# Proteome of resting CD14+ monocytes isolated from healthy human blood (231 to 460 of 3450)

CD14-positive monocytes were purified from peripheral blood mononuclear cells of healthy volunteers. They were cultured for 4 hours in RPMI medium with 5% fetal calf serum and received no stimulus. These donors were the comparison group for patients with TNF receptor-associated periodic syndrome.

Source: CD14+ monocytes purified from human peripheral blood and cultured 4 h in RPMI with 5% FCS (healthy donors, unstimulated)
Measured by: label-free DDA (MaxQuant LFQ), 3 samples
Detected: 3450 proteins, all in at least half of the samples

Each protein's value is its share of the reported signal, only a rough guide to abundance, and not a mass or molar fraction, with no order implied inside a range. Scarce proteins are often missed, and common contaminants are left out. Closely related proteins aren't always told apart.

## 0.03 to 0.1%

| gene | protein name |
| --- | --- |
| ACAA2 | 3-ketoacyl-CoA thiolase, mitochondrial |
| ACADVL | Very long-chain specific acyl-CoA dehydrogenase, mitochondrial |
| ACIN1 | Apoptotic chromatin condensation inducer in the nucleus |
| ACTB | Actin, cytoplasmic 1 |
| AIF1 | Allograft inflammatory factor 1 |
| ALDH2 | Aldehyde dehydrogenase, mitochondrial |
| ANXA11 | Annexin A11 |
| ANXA4 | Annexin A4 |
| APEX1 | DNA repair nuclease/redox regulator APEX1 |
| ARHGAP1 | Rho GTPase-activating protein 1 |
| ARHGAP45 | Rho GTPase-activating protein 45 |
| ARPC3 | Actin-related protein 2/3 complex subunit 3 |
| ARPC4 | Actin-related protein 2/3 complex subunit 4 |
| ATP5PO | ATP synthase peripheral stalk subunit OSCP, mitochondrial |
| ATP6V1E1 | V-type proton ATPase subunit E 1 |
| ATP6V1G1 | V-type proton ATPase subunit G 1 |
| BCAP31 | B-cell receptor-associated protein 31 |
| BLVRB | Flavin reductase (NADPH) |
| CAPZB | F-actin-capping protein subunit beta |
| CASP1 | Caspase-1 |
| CCT5 | T-complex protein 1 subunit epsilon |
| CCT6A | T-complex protein 1 subunit zeta |
| CCT8 | T-complex protein 1 subunit theta |
| CD44 | CD44 antigen |
| CDV3 | Protein CDV3 homolog |
| CNDP2 | Cytosolic non-specific dipeptidase |
| CNN2 | Calponin-2 |
| CORO1C | Coronin-1C |
| CORO7 | Coronin-7 |
| COX4I1 | Cytochrome c oxidase subunit 4 isoform 1, mitochondrial |
| COX5B | Cytochrome c oxidase subunit 5B, mitochondrial |
| COX6C | Cytochrome c oxidase subunit 6C |
| CSTB | Cystatin-B |
| CTSS | Cathepsin S |
| CYBB | NADPH oxidase 2 |
| CYRIB | CYFIP-related Rac1 interactor B |
| DDX39B | Spliceosome RNA helicase DDX39B |
| DHX9 | ATP-dependent RNA helicase A |
| DIAPH1 | Protein diaphanous homolog 1 |
| DYNC1H1 | Cytoplasmic dynein 1 heavy chain 1 |
| ECH1 | Delta(3,5)-Delta(2,4)-dienoyl-CoA isomerase, mitochondrial |
| EEF1B2 | Elongation factor 1-beta |
| EIF1 | Eukaryotic translation initiation factor 1 |
| EIF3A | Eukaryotic translation initiation factor 3 subunit A |
| EIF4A3 | Eukaryotic initiation factor 4A-III |
| EIF5A/EIF5AL1/EIF5A2 | Eukaryotic translation initiation factor 5A-1 |
| EPRS1 | Bifunctional glutamate/proline--tRNA ligase |
| ETFA | Electron transfer flavoprotein subunit alpha, mitochondrial |
| ETFB | Electron transfer flavoprotein subunit beta |
| FABP5 | Fatty acid-binding protein 5 |
| FBP1 | Fructose-1,6-bisphosphatase 1 |
| FERMT3 | Fermitin family homolog 3 |
| FGA | Fibrinogen alpha chain |
| FKBP15 | FK506-binding protein 15 |
| FMNL1 | Formin-like protein 1 |
| GIMAP4 | GTPase IMAP family member 4 |
| GLIPR2 | Golgi-associated plant pathogenesis-related protein 1 |
| GNB1 | Guanine nucleotide-binding protein G(I)/G(S)/G(T) subunit beta-1 |
| GPX1 | Glutathione peroxidase 1 |
| GRB2 | Growth factor receptor-bound protein 2 |
| GSTK1 | Glutathione S-transferase kappa 1 |
| H1-10 | Histone H1.10 |
| H2BC12/H2BC12L | Histone H2B type 1-K |
| HADHB | Trifunctional enzyme subunit beta, mitochondrial |
| HK3 | Hexokinase-3 |
| HLA-B | HLA class I histocompatibility antigen, B alpha chain |
| HMGN2 | Non-histone chromosomal protein HMG-17 |
| HNRNPA0 | Heterogeneous nuclear ribonucleoprotein A0 |
| HNRNPAB | Heterogeneous nuclear ribonucleoprotein A/B |
| HNRNPF | Heterogeneous nuclear ribonucleoprotein F |
| HNRNPR | Heterogeneous nuclear ribonucleoprotein R |
| HNRNPUL2 | Heterogeneous nuclear ribonucleoprotein U-like protein 2 |
| HSPA4 | Heat shock 70 kDa protein 4 |
| HSPA6 | Heat shock 70 kDa protein 6 |
| IDH2 | Isocitrate dehydrogenase [NADP], mitochondrial |
| IL16 | Pro-interleukin-16 |
| IMMT | MICOS complex subunit MIC60 |
| ITGA2B | Integrin alpha-IIb |
| KPNB1 | Importin subunit beta-1 |
| LGALS3 | Galectin-3 |
| LMNB2 | Lamin-B2 |
| MAPRE1 | Microtubule-associated protein RP/EB family member 1 |
| MATR3 | Matrin-3 |
| MTDH | Protein LYRIC |
| MVP | Major vault protein |
| MYO18A | Unconventional myosin-XVIIIa |
| MYO1G | Unconventional myosin-Ig |
| NASP | Nuclear autoantigenic sperm protein |
| NCF1 | Neutrophil cytosol factor 1 |
| NCF2 | Neutrophil cytosol factor 2 |
| NDUFS1 | NADH-ubiquinone oxidoreductase 75 kDa subunit, mitochondrial |
| NHERF1 | Na(+)/H(+) exchange regulatory cofactor NHE-RF1 |
| NME2/NME2P1 | Nucleoside diphosphate kinase B |
| NNT | NAD(P) transhydrogenase, mitochondrial |
| OSTF1 | Osteoclast-stimulating factor 1 |
| PABPC1 | Polyadenylate-binding protein 1 |
| PADI4 | Protein-arginine deiminase type-4 |
| PDCD6IP | Programmed cell death 6-interacting protein |
| PEBP1 | Phosphatidylethanolamine-binding protein 1 |
| PGLS | 6-phosphogluconolactonase |
| PLEK | Pleckstrin |
| PPIB | Peptidyl-prolyl cis-trans isomerase B |
| PPP2R1A | Serine/threonine-protein phosphatase 2A 65 kDa regulatory subunit A alpha isoform |
| PRDX5 | Peroxiredoxin-5, mitochondrial |
| PRDX6 | Peroxiredoxin-6 |
| PRKAR1A | cAMP-dependent protein kinase type I-alpha regulatory subunit |
| PRKDC | DNA-dependent protein kinase catalytic subunit |
| PSMA1 | Proteasome subunit alpha type-1 |
| PSME1 | Proteasome activator complex subunit 1 |
| PTPRC | Receptor-type tyrosine-protein phosphatase C |
| PYCARD | Apoptosis-associated speck-like protein containing a CARD |
| RAB7A | Ras-related protein Rab-7a |
| RCSD1 | CapZ-interacting protein |
| RHOA | Transforming protein RhoA |
| RHOG | Rho-related GTP-binding protein RhoG |
| RPL10 | Large ribosomal subunit protein uL16 |
| RPL13 | Large ribosomal subunit protein eL13 |
| RPL23A | Large ribosomal subunit protein uL23 |
| RPL4 | Large ribosomal subunit protein uL4 |
| RPL5 | Large ribosomal subunit protein uL18 |
| RPL6 | Large ribosomal subunit protein eL6 |
| RPL7 | Large ribosomal subunit protein uL30 |
| RPLP0 | Large ribosomal subunit protein uL10 |
| RPLP2 | Large ribosomal subunit protein P2 |
| RPS10/RPS10P5 | Small ribosomal subunit protein eS10 |
| RPS17 | Small ribosomal subunit protein eS17 |
| RPS2 | Small ribosomal subunit protein uS5 |
| RPS21 | Small ribosomal subunit protein eS21 |
| RPS28 | Small ribosomal subunit protein eS28 |
| RPS6 | Small ribosomal subunit protein eS6 |
| RPS8 | Small ribosomal subunit protein eS8 |
| RRBP1 | Ribosome-binding protein 1 |
| S100A10 | Protein S100-A10 |
| SAFB | Scaffold attachment factor B1 |
| SERBP1 | SERPINE1 mRNA-binding protein 1 |
| SERPINB8 | Serpin B8 |
| SF1 | Splicing factor 1 |
| SF3A1 | Splicing factor 3A subunit 1 |
| SF3B2 | Splicing factor 3B subunit 2 |
| SLC25A5 | ADP/ATP translocase 2 |
| SMC1A | Structural maintenance of chromosomes protein 1A |
| SND1 | Staphylococcal nuclease domain-containing protein 1 |
| SOD1 | Superoxide dismutase [Cu-Zn] |
| SPTAN1 | Spectrin alpha chain, non-erythrocytic 1 |
| SRSF7 | Serine/arginine-rich splicing factor 7 |
| STK10 | Serine/threonine-protein kinase 10 |
| STMN2 | Stathmin-2 |
| SUB1 | Activated RNA polymerase II transcriptional coactivator p15 |
| SULT1A1/SULT1A2 | Sulfotransferase 1A1 |
| THRAP3 | Thyroid hormone receptor-associated protein 3 |
| TMOD3 | Tropomodulin-3 |
| TPD52L2 | Tumor protein D54 |
| TPR | Nucleoprotein TPR |
| TRIM28 | Transcription intermediary factor 1-beta |
| TUBB8 | Tubulin beta-8 chain |
| UBE2N | Ubiquitin-conjugating enzyme E2 N |
| UGGT1 | UDP-glucose:glycoprotein glucosyltransferase 1 |
| UQCRC1 | Cytochrome b-c1 complex subunit 1, mitochondrial |
| VAMP8 | Vesicle-associated membrane protein 8 |
| WARS1 | Tryptophan--tRNA ligase, cytoplasmic |
| WDR1 | WD repeat-containing protein 1 |
| XRCC5 | X-ray repair cross-complementing protein 5 |
| YBX1 | Y-box-binding protein 1 |
| YWHAH | 14-3-3 protein eta |
| YWHAQ | 14-3-3 protein theta |

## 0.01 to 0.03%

| symbol | protein |
| --- | --- |
| ACLY | ATP-citrate synthase |
| AKR1B1 | Aldo-keto reductase family 1 member B1 |
| ARHGEF1 | Rho guanine nucleotide exchange factor 1 |
| ATG3 | Ubiquitin-like-conjugating enzyme ATG3 |
| ATIC | Bifunctional purine biosynthesis protein ATIC |
| ATP5F1D | ATP synthase F(1) complex subunit delta, mitochondrial |
| BIN2 | Bridging integrator 2 |
| C1QBP | Complement component 1 Q subcomponent-binding protein, mitochondrial |
| CAPZA2 | F-actin-capping protein subunit alpha-2 |
| CCAR2 | Cell cycle and apoptosis regulator protein 2 |
| CCT4 | T-complex protein 1 subunit delta |
| CDA | Cytidine deaminase |
| CHMP4B | Charged multivesicular body protein 4b |
| COMT | Catechol O-methyltransferase |
| CTSZ | Cathepsin Z |
| ECHS1 | Enoyl-CoA hydratase, mitochondrial |
| EHBP1L1 | EH domain-binding protein 1-like protein 1 |
| EIF4H | Eukaryotic translation initiation factor 4H |
| ERH | Enhancer of rudimentary homolog |
| EWSR1 | RNA-binding protein EWS |
| FH | Fumarate hydratase, mitochondrial |
| G6PD | Glucose-6-phosphate 1-dehydrogenase |
| H2AC21 | Histone H2A type 2-B |
| HINT1 | Adenosine 5'-monophosphoramidase HINT1 |
| HMGA1 | High mobility group protein HMG-I/HMG-Y |
| HNRNPDL | Heterogeneous nuclear ribonucleoprotein D-like |
| HYOU1 | Hypoxia up-regulated protein 1 |
| ITGAM | Integrin alpha-M |
| MAP4 | Microtubule-associated protein 4 |
| NAGK | N-acetyl-D-glucosamine kinase |
| OGFR | Opioid growth factor receptor |
| PPBP | Platelet basic protein |
| PPP1CA | Serine/threonine-protein phosphatase PP1-alpha catalytic subunit |
| PSMC2 | 26S proteasome regulatory subunit 7 |
| RAN | GTP-binding nuclear protein Ran |
| RNPEP | Aminopeptidase B |
| RPL12 | Large ribosomal subunit protein uL11 |
| RPL24 | Large ribosomal subunit protein eL24 |
| RPL29 | Large ribosomal subunit protein eL29 |
| RPS14 | Small ribosomal subunit protein uS11 |
| RPS20 | Small ribosomal subunit protein uS10 |
| RPS27 | Small ribosomal subunit protein eS27 |
| RPS7 | Small ribosomal subunit protein eS7 |
| RTCB | RNA-splicing ligase RtcB homolog |
| RTN4 | Reticulon-4 |
| S100A12 | Protein S100-A12 |
| SARNP | SAP domain-containing ribonucleoprotein |
| SERPINA1 | Alpha-1-antitrypsin |
| SH3KBP1 | SH3 domain-containing kinase-binding protein 1 |
| SHTN1 | Shootin-1 |
| SNX6 | Sorting nexin-6 |
| SPTBN1 | Spectrin beta chain, non-erythrocytic 1 |
| SRSF2 | Serine/arginine-rich splicing factor 2 |
| SSB | Lupus La protein |
| STX7 | Syntaxin-7 |
| SYTL2 | Synaptotagmin-like protein 2 |
| TOR1AIP1 | Torsin-1A-interacting protein 1 |
| TPT1 | Translationally-controlled tumor protein |
| TWF2 | Twinfilin-2 |
| UQCRB | Cytochrome b-c1 complex subunit 7 |
| UQCRC2 | Cytochrome b-c1 complex subunit 2, mitochondrial |
| USO1 | General vesicular transport factor p115 |
| VARS1 | Valine--tRNA ligase |
| WASF2 | Actin-binding protein WASF2 |
| WASHC2C | WASH complex subunit 2C |